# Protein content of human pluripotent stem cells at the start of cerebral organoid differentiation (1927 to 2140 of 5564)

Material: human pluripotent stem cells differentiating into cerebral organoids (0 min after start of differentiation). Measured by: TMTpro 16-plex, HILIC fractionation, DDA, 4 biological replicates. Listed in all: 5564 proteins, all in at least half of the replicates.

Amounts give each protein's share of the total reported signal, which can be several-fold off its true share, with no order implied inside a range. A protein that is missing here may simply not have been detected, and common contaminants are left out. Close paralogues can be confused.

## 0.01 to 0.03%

• AAAS
• AAMP
• AASDHPPT
• AATF
• ABRACL
• ACOT9
• ACTL6A
• ADD3
• AGK
• AK2
• AK3
• AP1G1
• AP2S1
• ARF5
• ARF6
• ARHGEF7
• ARID2
• ARMCX2
• ARPC1B
• ARPC3
• ARPP19
• ASAH1
• ATF7IP
• ATL2
• ATP6V1H
• ATXN10
• AUH
• BCCIP
• BIRC6
• BTF3L4
• CD276
• CD2BP2
• CDK12
• CGGBP1
• CHMP1B
• CISD2
• CLDN6
• CMPK1
• CMTR1
• CNOT9
• CNPY2
• COPS7B
• COX6A1
• COX7A2
• CPNE1
• CPSF7
• CROCC
• CWC22
• CYB5R3
• DCAF13
• DCTN6
• DDI2
• DDX56
• DIDO1
• DOCK7
• DPF2
• DPYSL4
• DYNLL1
• DYNLRB1
• ECHDC1
• ELMOD2
• ENOPH1
• ERBB2
• EXOC6B
• EXOC7
• FAF1
• FAM118B
• FAM162A
• FAM98B
• FLAD1
• FRG1
• FTH1
• GAK
• GIT1
• GLO1
• GMDS
• GNA13
• GOLGA2
• GPS1
• HDAC1
• HEBP1
• HECTD1
• HLA-A
• HSPBP1
• IDH3B
• IFT27
• INTS3
• JARID2
• JPT2
• KIF3B
• KPNA3
• KPNA6
• LSG1
• LTV1
• LUZP1
• LYPLA1
• LZTFL1
• MAPK8
• MBD3
• MCMBP
• MCRIP1
• MCU
• METTL3
• MORC2
• MRPL19
• MRPL27
• MRPL39
• MRPL43
• MRPL49
• MRPL9
• MRPS10
• MRPS27
• MRPS5
• NAA10
• NCBP2
• NCDN
• NCOA5
• NDUFA11
• NEFM
• NIFK
• NMRAL1
• NOC4L
• NOL7
• NPTN
• NPY1R
• NT5C
• NT5DC1
• NUDT1
• NUP37
• OGFOD1
• ORC3
• ORC4
• ORC5
• OXA1L
• PAK1
• PCBD1
• PEPD
• PEX14
• PFDN1
• PFDN4
• PFDN5
• PHF3
• PHF5A
• PIN1
• PKN1
• PLOD1
• PLP1
• PMEL
• PPCS
• PPIE
• PRCP
• PSME4
• PTGES2
• PTGR1
• REPS1
• RFC3
• RNASEH2A
• RPS28
• RRAS2
• SBDS
• SCCPDH
• SERPINB6
• SGPL1
• SH3BGRL3
• SHTN1
• SLC16A1
• SLC25A1
• SLC25A11
• SMARCAD1
• SMARCC2
• SMNDC1
• SORL1
• SREK1
• SRPRA
• SRPRB
• SRRM1
• SRSF11
• SRSF6
• SSBP1
• STAT5B/STAT5A
• STXBP1
• STXBP2
• SUMO1
• SUPV3L1
• TAGLN
• TLE1
• TMED10
• TMEM43
• TMX3
• TPT1
• TRIP10
• TSC22D1
• TSNAX
• TTC4
• UBAP2
• UBE2C
• UBE4B
• UNC119B
• UTP25
• VPS26B
• VPS33A
• WASHC4
• WDR43
• WDR74
• WDR82
• XPC
• YME1L1
• YY1
• ZC3H11A
• ZC3H18
• ZCCHC8
• ZMAT2
• ZNF280C
• ZNF532